# CSA1, CDC5 pindle pole body anchor protein 1 in Saccharomyces cerevisiae [Q06616]

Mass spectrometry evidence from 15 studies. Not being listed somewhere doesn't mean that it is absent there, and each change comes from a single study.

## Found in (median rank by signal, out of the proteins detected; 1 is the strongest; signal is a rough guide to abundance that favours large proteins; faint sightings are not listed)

cultured cells	#2200 of 3900 (9 studies, middle half 1900 to 2600)

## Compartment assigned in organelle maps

nuclear envelope	yeast cells

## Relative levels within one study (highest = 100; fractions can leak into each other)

fractions of cultured cells: 30 kDa filter retentate 100, 50 kDa filter retentate 85, 100 kDa filter retentate 40

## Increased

Zeocin vs untreated, in wild-type cells — chromatin fraction of alpha-factor G1-arrested Saccharomyces cerevisiae cells — 1.7× (n=3)

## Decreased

desiccated and rehydrated soluble fraction vs total lysate — clarified lysate of Saccharomyces cerevisiae BY4742 cells from log-phase culture — 1.8× (n=3)
37 °C vs 23 °C in wild type — mitochondria isolated from Saccharomyces cerevisiae YPH499 cells — 2× (n=4)

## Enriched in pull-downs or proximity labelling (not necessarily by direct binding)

His-Hsc82 pull-down vs untagged strain pull-down — cobalt-affinity pull-downs from UV-irradiated Saccharomyces cerevisiae W303 cells — quantified only in His-Hsc82 WT (n=3)

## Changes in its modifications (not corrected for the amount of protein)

S169 phosphorylation (Q06616): starvation vs exponential growth — Saccharomyces cerevisiae BY4741 cells — quantified only in Exponential (n=2)
S170 phosphorylation (Q06616): starvation vs exponential growth — Saccharomyces cerevisiae BY4741 cells — 34× lower (n=2)
S175 phosphorylation (Q06616): starvation vs exponential growth — Saccharomyces cerevisiae BY4741 cells — 34× lower (n=2)
S216 phosphorylation (Q06616): nocodazole mitotic arrest (90 min) vs early S-phase (30 min) after release from G1 — W303 Saccharomyces cerevisiae cells synchronized in G1 with alpha factor and released — 3.1× higher (n=3)